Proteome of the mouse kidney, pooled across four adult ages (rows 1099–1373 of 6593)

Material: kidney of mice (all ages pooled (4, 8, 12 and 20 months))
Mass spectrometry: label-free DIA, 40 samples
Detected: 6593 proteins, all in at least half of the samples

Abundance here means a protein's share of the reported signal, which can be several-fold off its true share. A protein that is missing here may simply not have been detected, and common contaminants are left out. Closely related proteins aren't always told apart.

Acot12, Acetyl-coenzyme A thioesterase [Q9DBK0] — 120 ppm
Pzp, Pregnancy zone protein [Q61838] — 120 ppm
Vapb, Vesicle-associated membrane protein-associated protein B [Q9QY76] — 120 ppm
Hp1bp3, Heterochromatin protein 1-binding protein 3 [Q3TEA8] — 120 ppm
Psmb7, Proteasome subunit beta type-7 [P70195] — 120 ppm
Ybx1, Y-box-binding protein 1 [P62960] — 120 ppm
Fau, Ubiquitin-like FUBI-ribosomal protein eS30 fusion protein [P62862] — 120 ppm
Srsf7, Serine/arginine-rich splicing factor 7 [Q8BL97] — 120 ppm
Bcam, Basal cell adhesion molecule [Q9R069] — 120 ppm
Lactb, Serine beta-lactamase-like protein LACTB, mitochondrial [Q9EP89] — 120 ppm
Pura, Transcriptional activator protein Pur-alpha [P42669] — 120 ppm
Khsrp, Far upstream element-binding protein 2 [Q3U0V1] — 120 ppm
Mapt, Microtubule-associated protein tau [P10637] — 120 ppm, found in 39 of 40
Sars1, Serine--tRNA ligase, cytoplasmic [P26638] — 120 ppm
Timm50, Mitochondrial import inner membrane translocase subunit TIM50 [Q9D880] — 120 ppm
Fhod1, FH1/FH2 domain-containing protein 1 [Q6P9Q4] — 120 ppm
Pxn, Paxillin [Q8VI36] — 120 ppm
Aif1l, Allograft inflammatory factor 1-like [Q9EQX4] — 120 ppm
Klk1, Kallikrein-1 [P15947] — 120 ppm
Rps6ka3, Ribosomal protein S6 kinase alpha-3 [P18654] — 120 ppm
Cand1, Cullin-associated NEDD8-dissociated protein 1 [Q6ZQ38] — 120 ppm
Psma5, Proteasome subunit alpha type-5 [Q9Z2U1] — 120 ppm
Pnpo, Pyridoxine-5'-phosphate oxidase [Q91XF0] — 120 ppm
Ppif, Peptidyl-prolyl cis-trans isomerase F, mitochondrial [Q99KR7] — 120 ppm
Hnrnph1, Heterogeneous nuclear ribonucleoprotein H [O35737] — 120 ppm
Rgs5, Regulator of G-protein signaling 5 [O08850] — 120 ppm
Prpf19, Pre-mRNA-processing factor 19 [Q99KP6] — 120 ppm
Folh1, Glutamate carboxypeptidase 2 [O35409] — 120 ppm
Ddx1, ATP-dependent RNA helicase DDX1 [Q91VR5] — 120 ppm
Cd81, CD81 antigen [P35762] — 120 ppm
Echdc1, Ethylmalonyl-CoA decarboxylase [Q9D9V3] — 120 ppm
Col6a2, Collagen alpha-2(VI) chain [Q02788] — 120 ppm
Snd1, Staphylococcal nuclease domain-containing protein 1 [Q78PY7] — 120 ppm
Bsnd, Barttin [Q8VIM4] — 120 ppm
Acyp2, Acylphosphatase-2 [P56375] — 120 ppm
Tmpo, Lamina-associated polypeptide 2, isoforms alpha/zeta [Q61033] — 120 ppm
Psmb4, Proteasome subunit beta type-4 [P99026] — 120 ppm
Cyp2e1, Cytochrome P450 2E1 [Q05421] — 120 ppm
Rtcb, RNA-splicing ligase RtcB homolog [Q99LF4] — 120 ppm
Pdk2, [Pyruvate dehydrogenase (acetyl-transferring)] kinase isozyme 2, mitochondrial [Q9JK42] — 120 ppm
Isoc1, Isochorismatase domain-containing protein 1 [Q91V64] — 120 ppm
Timm10, Mitochondrial import inner membrane translocase subunit Tim10 [P62073] — 120 ppm
Naga, Alpha-N-acetylgalactosaminidase [Q9QWR8] — 120 ppm
Eif2s3x, Eukaryotic translation initiation factor 2 subunit 3, X-linked [Q9Z0N1] — 110 ppm
Akr1b10, Aldo-keto reductase family 1, member B10 (aldose reductase) [G5E895] — 110 ppm
Hsdl2, Hydroxysteroid dehydrogenase-like protein 2 [Q2TPA8] — 110 ppm
Naxd, ATP-dependent (S)-NAD(P)H-hydrate dehydratase [Q9CZ42] — 110 ppm
Twf1, Twinfilin-1 [Q91YR1] — 110 ppm
Clic5, Chloride intracellular channel protein 5 [Q8BXK9] — 110 ppm
Rab18, Ras-related protein Rab-18 [P35293] — 110 ppm
Aldh1a1, Aldehyde dehydrogenase 1A1 [P24549] — 110 ppm
Ccdc93, Coiled-coil domain-containing protein 93 [Q7TQK5] — 110 ppm
Lman1, Protein ERGIC-53 [Q9D0F3] — 110 ppm
Fus, RNA-binding protein FUS [P56959] — 110 ppm
Add3, Gamma-adducin [Q9QYB5] — 110 ppm
Add1, Alpha-adducin [Q9QYC0] — 110 ppm
Lyrm4, LYR motif-containing protein 4 [Q8K215] — 110 ppm
Mat2a, S-adenosylmethionine synthase isoform type-2 [Q3THS6] — 110 ppm
Lpcat3, Lysophospholipid acyltransferase 5 [Q91V01] — 110 ppm
Pygb, Glycogen phosphorylase, brain form [Q8CI94] — 110 ppm
Lmnb1, Lamin-B1 [P14733] — 110 ppm
Dnm1l, Dynamin-1-like protein [Q8K1M6] — 110 ppm
Rps10, Small ribosomal subunit protein eS10 [P63325] — 110 ppm
Rad23b, UV excision repair protein RAD23 homolog B [P54728] — 110 ppm
Atp2b1, Plasma membrane calcium-transporting ATPase 1 [G5E829] — 110 ppm
Gprasp1, G-protein coupled receptor-associated sorting protein 1 [Q5U4C1] — 110 ppm
Mrps35, Small ribosomal subunit protein mS35 [Q8BJZ4] — 110 ppm
Gdi1, Rab GDP dissociation inhibitor alpha [P50396] — 110 ppm
Gfm1, Elongation factor G, mitochondrial [Q8K0D5] — 110 ppm
Hsd11b1, 11-beta-hydroxysteroid dehydrogenase 1 [P50172] — 110 ppm
Ak1, Adenylate kinase isoenzyme 1 [Q9R0Y5] — 110 ppm
Picalm, Phosphatidylinositol-binding clathrin assembly protein [Q7M6Y3] — 110 ppm
Tmed7, Transmembrane p24-trafficking protein 7 [D3YZZ5] — 110 ppm
Nars1, Asparagine--tRNA ligase, cytoplasmic [Q8BP47] — 110 ppm
Srsf1, Serine/arginine-rich splicing factor 1 [Q6PDM2] — 110 ppm
Anxa11, Annexin A11 [P97384] — 110 ppm
Thbs1, Thrombospondin-1 [P35441] — 110 ppm
Abracl, Costars family protein ABRACL [Q4KML4] — 110 ppm
Psmd8, 26S proteasome non-ATPase regulatory subunit 8 [Q9CX56] — 110 ppm
Acp6, Lysophosphatidic acid phosphatase type 6 [Q8BP40] — 110 ppm
Acsf3, Malonate--CoA ligase ACSF3, mitochondrial [Q3URE1] — 110 ppm
Slc5a10, Sodium/mannose cotransporter SLC5A10 [Q5SWY8] — 110 ppm
Tomm70, Mitochondrial import receptor subunit TOM70 [Q9CZW5] — 110 ppm
Itga1, Integrin alpha-1 [Q3V3R4] — 110 ppm
Otub1, Ubiquitin thioesterase OTUB1 [Q7TQI3] — 110 ppm
Bbs2, BBSome complex member BBS2 [Q9CWF6] — 110 ppm, found in 39 of 40
Psme1, Proteasome activator complex subunit 1 [P97371] — 110 ppm
Acot8, Acyl-coenzyme A thioesterase 8 [P58137] — 110 ppm
Prodh2, Hydroxyproline dehydrogenase [Q8VCZ9] — 110 ppm
Erp44, Endoplasmic reticulum resident protein 44 [Q9D1Q6] — 110 ppm
Cpox, Oxygen-dependent coproporphyrinogen-III oxidase, mitochondrial [P36552] — 110 ppm
Galk1, Galactokinase [Q9R0N0] — 110 ppm
Dynll1, Dynein light chain 1, cytoplasmic [P63168] — 110 ppm
Stip1, Stress-induced-phosphoprotein 1 [Q60864] — 110 ppm
Ctnnd1, Catenin delta-1 [P30999] — 110 ppm
Apoe, Apolipoprotein E [P08226] — 110 ppm
M6pr, Cation-dependent mannose-6-phosphate receptor [P24668] — 110 ppm
Dnm2, Dynamin-2 [P39054] — 110 ppm
Me3, NADP-dependent malic enzyme, mitochondrial [Q8BMF3] — 110 ppm
Cdh1, Cadherin-1 [P09803] — 110 ppm
Tmed9, Transmembrane emp24 domain-containing protein 9 [Q99KF1] — 110 ppm
Ptges2, Prostaglandin E synthase 2 [Q8BWM0] — 110 ppm
Hsd17b12, Very-long-chain 3-oxoacyl-CoA reductase [O70503] — 110 ppm
Rps24, Small ribosomal subunit protein eS24 [P62849] — 110 ppm
Rpn2, Dolichyl-diphosphooligosaccharide--protein glycosyltransferase subunit 2 [Q9DBG6] — 110 ppm
Atad3a, ATPase family AAA domain-containing protein 3A [Q925I1] — 110 ppm
Cyp51a1, Lanosterol 14-alpha demethylase [Q8K0C4] — 110 ppm
Lta4h, Leukotriene A-4 hydrolase [P24527] — 110 ppm
Bcap31, B-cell receptor-associated protein 31 [Q61335] — 100 ppm
Prkar2a, cAMP-dependent protein kinase type II-alpha regulatory subunit [P12367] — 100 ppm
Acot9, Acyl-coenzyme A thioesterase 9, mitochondrial [Q9R0X4] — 100 ppm
Apmap, Adipocyte plasma membrane-associated protein [Q9D7N9] — 100 ppm
Tmed4, Transmembrane emp24 domain-containing protein 4 [Q8R1V4] — 100 ppm
Sh3bgrl, Adapter Sh3bgrl [Q9JJU8] — 100 ppm
Psmc2, 26S proteasome regulatory subunit 7 [P46471] — 100 ppm
Cobll1, Cordon-bleu protein-like 1 [Q3UMF0] — 100 ppm
Psmc1, 26S proteasome regulatory subunit 4 [P62192] — 100 ppm
Kgd4, Alpha-ketoglutarate dehydrogenase component 4 [Q9CQX8] — 100 ppm
L2hgdh, L-2-hydroxyglutarate dehydrogenase, mitochondrial [Q91YP0] — 100 ppm
Npl, N-acetylneuraminate lyase [Q9DCJ9] — 100 ppm
Serpinb6, Serpin B6 [Q60854] — 100 ppm
Cyp2d26, Cytochrome P450 2D26 [Q8CIM7] — 100 ppm
Ehd3, EH domain-containing protein 3 [Q9QXY6] — 100 ppm
Fam25a, Protein FAM25A [Q8CF02] — 100 ppm, found in 39 of 40
Itga6, Integrin alpha-6 [Q61739] — 100 ppm
Lcp1, Plastin-2 [Q61233] — 100 ppm
Fasn, Fatty acid synthase [P19096] — 100 ppm
Dctn2, Dynactin subunit 2 [Q99KJ8] — 100 ppm
Rab6a, Ras-related protein Rab-6A [P35279] — 100 ppm
Hsd17b11, Estradiol 17-beta-dehydrogenase 11 [Q9EQ06] — 100 ppm
Rab5a, Ras-related protein Rab-5A [Q9CQD1] — 100 ppm
Slc6a19, Sodium-dependent neutral amino acid transporter B(0)AT1 [Q9D687] — 100 ppm
Capn2, Calpain-2 catalytic subunit [O08529] — 100 ppm
Agps, Alkyldihydroxyacetonephosphate synthase, peroxisomal [Q8C0I1] — 100 ppm
Psmc3, 26S proteasome regulatory subunit 6A [O88685] — 100 ppm
Igfbp7, Insulin-like growth factor-binding protein 7 [Q61581] — 100 ppm
Chchd4, Mitochondrial intermembrane space import and assembly protein 40 [Q8VEA4] — 100 ppm
Stard10, START domain-containing protein 10 [Q9JMD3] — 100 ppm
Asah1, Acid ceramidase [Q9WV54] — 100 ppm
Usp5, Ubiquitin carboxyl-terminal hydrolase 5 [P56399] — 100 ppm
Get3, ATPase GET3 [O54984] — 99 ppm
Vamp8, Vesicle-associated membrane protein 8 [O70404] — 99 ppm
Bckdhb, 2-oxoisovalerate dehydrogenase subunit beta, mitochondrial [Q6P3A8] — 99 ppm
Psmd1, 26S proteasome non-ATPase regulatory subunit 1 [Q3TXS7] — 99 ppm
Hsph1, Heat shock protein 105 kDa [Q61699] — 99 ppm
Slc22a5, Organic cation/carnitine transporter 2 [Q9Z0E8] — 99 ppm
Lmnb2, Lamin-B2 [P21619] — 99 ppm
Dtnb, Dystrobrevin beta [O70585] — 99 ppm
Mylk, Myosin light chain kinase, smooth muscle [Q6PDN3] — 98 ppm
Ggct, Gamma-glutamylcyclotransferase [Q9D7X8] — 98 ppm
Pmm2, Phosphomannomutase 2 [Q9Z2M7] — 98 ppm
Ssbp1, Single-stranded DNA-binding protein, mitochondrial [Q9CYR0] — 98 ppm
Csrp1, Cysteine and glycine-rich protein 1 [P97315] — 98 ppm
Psmc4, 26S proteasome regulatory subunit 6B [P54775] — 98 ppm
Slc35a3, UDP-N-acetylglucosamine transporter [E9Q3V2] — 97 ppm
Atp6ap1, V-type proton ATPase subunit S1 [Q9R1Q9] — 97 ppm
Lima1, LIM domain and actin-binding protein 1 [Q9ERG0] — 97 ppm
Capza2, F-actin-capping protein subunit alpha-2 [P47754] — 97 ppm
Rab8b, Ras-related protein Rab-8B [P61028] — 97 ppm
Dmtn, Dematin [Q9WV69] — 97 ppm
Acot3, Acyl-coenzyme A thioesterase 3 [Q9QYR7] — 97 ppm
Cyp4a14, Cytochrome P450 4A14 [O35728] — 97 ppm
Fkbp3, Peptidyl-prolyl cis-trans isomerase FKBP3 [Q62446] — 97 ppm
Eif3b, Eukaryotic translation initiation factor 3 subunit B [Q8JZQ9] — 96 ppm
Dad1, Dolichyl-diphosphooligosaccharide--protein glycosyltransferase subunit DAD1 [P61804] — 96 ppm
Septin11, Septin-11 [Q8C1B7] — 96 ppm
Psme2, Proteasome activator complex subunit 2 [P97372] — 96 ppm
Mocs3, Adenylyltransferase and sulfurtransferase MOCS3 [A2BDX3] — 96 ppm
Krt8, Keratin, type II cytoskeletal 8 [P11679] — 96 ppm
Glod5, Glyoxalase domain-containing protein 5 [Q9D8I3] — 96 ppm
Lypla2, Acyl-protein thioesterase 2 [Q9WTL7] — 96 ppm
Pdk3, [Pyruvate dehydrogenase (acetyl-transferring)] kinase isozyme 3, mitochondrial [Q922H2] — 96 ppm
Slc5a9, Sodium/glucose cotransporter 4 [Q8VDT1] — 96 ppm
Atp6v1g3, V-type proton ATPase subunit G 3 [Q8BMC1] — 95 ppm
Myh11, Myosin-11 [O08638] — 95 ppm
Chil3, Chitinase-like protein 3 [O35744] — 95 ppm
Hars1, Histidine--tRNA ligase, cytoplasmic [Q61035] — 95 ppm
Psmc6, 26S proteasome regulatory subunit 10B [P62334] — 95 ppm
Nsf, Vesicle-fusing ATPase [P46460] — 94 ppm
Sec31a, Protein transport protein Sec31A [Q3UPL0] — 94 ppm
Pycr3, Pyrroline-5-carboxylate reductase 3 [Q9DCC4] — 94 ppm
Nudt4, Diphosphoinositol polyphosphate phosphohydrolase 2 [Q8R2U6] — 94 ppm
Sacm1l, Phosphatidylinositol-3-phosphatase SAC1 [Q9EP69] — 94 ppm
Serpina1b, Alpha-1-antitrypsin 1-2 [P22599] — 94 ppm
H1-5, Histone H1.5 [P43276] — 94 ppm
Snx6, Sorting nexin-6 [Q6P8X1] — 94 ppm
Crk, Adapter molecule crk [Q64010] — 94 ppm
Prkacb, cAMP-dependent protein kinase catalytic subunit beta [P68181] — 94 ppm
Rab21, Ras-related protein Rab-21 [P35282] — 94 ppm
Cttn, Src substrate cortactin [Q60598] — 94 ppm
Gspt1, Eukaryotic peptide chain release factor GTP-binding subunit ERF3A [Q8R050] — 93 ppm
Hmgcs1, Hydroxymethylglutaryl-CoA synthase, cytoplasmic [Q8JZK9] — 93 ppm
Septin2, Septin-2 [P42208] — 93 ppm
Ap1m1, AP-1 complex subunit mu-1 [P35585] — 93 ppm
Upf1, Regulator of nonsense transcripts 1 [Q9EPU0] — 93 ppm
Slc25a21, Mitochondrial 2-oxodicarboxylate carrier [Q8BZ09] — 93 ppm
Btf3l4, Transcription factor BTF3 homolog 4 [Q9CQH7] — 93 ppm
Coa3, Cytochrome c oxidase assembly factor 3 homolog, mitochondrial [Q9D2R6] — 93 ppm
Mlycd, Malonyl-CoA decarboxylase, mitochondrial [Q99J39] — 92 ppm
Ripk1, Receptor-interacting serine/threonine-protein kinase 1 [Q60855] — 92 ppm
Gng5, Guanine nucleotide-binding protein G(I)/G(S)/G(O) subunit gamma-5 [Q80SZ7] — 92 ppm
RTRAF, RNA transcription, translation and transport factor protein [Q9CQE8] — 92 ppm
Pfkm, ATP-dependent 6-phosphofructokinase, muscle type [P47857] — 92 ppm
Gpm6a, Neuronal membrane glycoprotein M6-a [P35802] — 92 ppm
Plscr2, Phospholipid scramblase 2 [Q9DCW2] — 92 ppm
Nudcd2, NudC domain-containing protein 2 [Q9CQ48] — 92 ppm
Lman2, Vesicular integral-membrane protein VIP36 [Q9DBH5] — 92 ppm
Lum, Lumican [P51885] — 92 ppm
Anp32b, Acidic leucine-rich nuclear phosphoprotein 32 family member B [Q9EST5] — 92 ppm
Plvap, Plasmalemma vesicle-associated protein [Q91VC4] — 92 ppm
Nsfl1c, NSFL1 cofactor p47 [Q9CZ44] — 92 ppm
Eprs1, Bifunctional glutamate/proline--tRNA ligase [Q8CGC7] — 92 ppm
Ociad1, OCIA domain-containing protein 1 [Q9CRD0] — 92 ppm
Npepps, Puromycin-sensitive aminopeptidase [Q11011] — 91 ppm
Reep5, Receptor expression-enhancing protein 5 [Q60870] — 91 ppm
Eif4e, Eukaryotic translation initiation factor 4E [P63073] — 91 ppm
Col6a1, Collagen alpha-1(VI) chain [Q04857] — 91 ppm
Arf5, ADP-ribosylation factor 5 [P84084] — 91 ppm
Gls2, Glutaminase liver isoform, mitochondrial [Q571F8] — 91 ppm
Cluh, Clustered mitochondria protein homolog [Q5SW19] — 91 ppm
Ppcs, Phosphopantothenate--cysteine ligase [Q8VDG5] — 91 ppm
H2ac4/H2ac6/H2ac7/…, Histone H2A type 1-B [C0HKE1] — 91 ppm
Fdxr, NADPH:adrenodoxin oxidoreductase, mitochondrial [Q61578] — 91 ppm
Ephx1, Epoxide hydrolase 1 [Q9D379] — 91 ppm
Hdlbp, Vigilin [Q8VDJ3] — 90 ppm
Pdlim5, PDZ and LIM domain protein 5 [Q8CI51] — 90 ppm
Hsd3b6, 3 beta-hydroxysteroid dehydrogenase/Delta 5-->4-isomerase type 6 [O35469] — 90 ppm
Gnai1, Guanine nucleotide-binding protein G(i) subunit alpha-1 [B2RSH2] — 90 ppm
Rnpep, Aminopeptidase B [Q8VCT3] — 90 ppm
Dlg1, Disks large homolog 1 [Q811D0] — 90 ppm
Yars1, Tyrosine--tRNA ligase, cytoplasmic [Q91WQ3] — 90 ppm
Kras, GTPase KRas [P32883] — 90 ppm
Map2k1, Dual specificity mitogen-activated protein kinase kinase 1 [P31938] — 90 ppm
Mtdh, Protein LYRIC [Q80WJ7] — 90 ppm
Slc25a45, Solute carrier family 25 member 45 [Q8CFJ7] — 90 ppm
Slc13a3, Na(+)/dicarboxylate cotransporter 3 [Q91Y63] — 90 ppm
Arf6, ADP-ribosylation factor 6 [P62331] — 89 ppm
Dync1i2, Cytoplasmic dynein 1 intermediate chain 2 [O88487] — 89 ppm
Ca12, Carbonic anhydrase 12 [Q8CI85] — 89 ppm
Tmem14c, Transmembrane protein 14C [Q9CQN6] — 89 ppm
Cnn3, Calponin-3 [Q9DAW9] — 89 ppm
Ube2l3, Ubiquitin-conjugating enzyme E2 L3 [P68037] — 89 ppm
Col14a1, Collagen alpha-1(XIV) chain [Q80X19] — 88 ppm
Glrx5, Glutaredoxin-related protein 5, mitochondrial [Q80Y14] — 88 ppm
Set, Protein SET [Q9EQU5] — 88 ppm
Sec13, Protein SEC13 homolog [Q9D1M0] — 88 ppm
Arpc1b, Actin-related protein 2/3 complex subunit 1B [Q9WV32] — 88 ppm
Prkar1a, cAMP-dependent protein kinase type I-alpha regulatory subunit [Q9DBC7] — 88 ppm
Fmo5, Flavin-containing monooxygenase 5 [P97872] — 88 ppm
Plec, Plectin [Q9QXS1] — 88 ppm
Dhtkd1, 2-oxoadipate dehydrogenase complex component E1 [A2ATU0] — 88 ppm
Dhx9, ATP-dependent RNA helicase A [O70133] — 88 ppm
Lrrc59, Leucine-rich repeat-containing protein 59 [Q922Q8] — 88 ppm
Alyref, THO complex subunit 4 [O08583] — 88 ppm
Galt, Galactose-1-phosphate uridylyltransferase [Q03249] — 88 ppm
Bgn, Biglycan [P28653] — 87 ppm
Hexb, Beta-hexosaminidase subunit beta [P20060] — 87 ppm
C2cd2l, Phospholipid transfer protein C2CD2L [Q80X80] — 87 ppm
Purb, Transcriptional regulator protein Pur-beta [O35295] — 87 ppm
Slco1a6, Solute carrier organic anion transporter family member 1A6 [Q99J94] — 87 ppm
Nomo1, BOS complex subunit NOMO1 [Q6GQT9] — 87 ppm
Ly6c1, Lymphocyte antigen 6C1 [P0CW02] — 87 ppm
Ca15, Carbonic anhydrase 15 [Q99N23] — 87 ppm
Pdcd10, Programmed cell death protein 10 [Q8VE70] — 87 ppm
Ighg1, Ig gamma-1 chain C region secreted form [P01868] — 87 ppm
Dync1li1, Cytoplasmic dynein 1 light intermediate chain 1 [Q8R1Q8] — 86 ppm
Ppa1, Inorganic pyrophosphatase [Q9D819] — 86 ppm
Dnph1, 5-hydroxymethyl-dUMP N-hydrolase [Q80VJ3] — 86 ppm
C3, Complement C3 [P01027] — 86 ppm
Eif3e, Eukaryotic translation initiation factor 3 subunit E [P60229] — 86 ppm
Ranbp1, Ran-specific GTPase-activating protein [P34022] — 86 ppm
Ghitm, Growth hormone-inducible transmembrane protein [Q91VC9] — 86 ppm
Pgm2, Phosphopentomutase [Q7TSV4] — 85 ppm
Snrpa, U1 small nuclear ribonucleoprotein A [Q62189] — 85 ppm
Cyfip1, Cytoplasmic FMR1-interacting protein 1 [Q7TMB8] — 85 ppm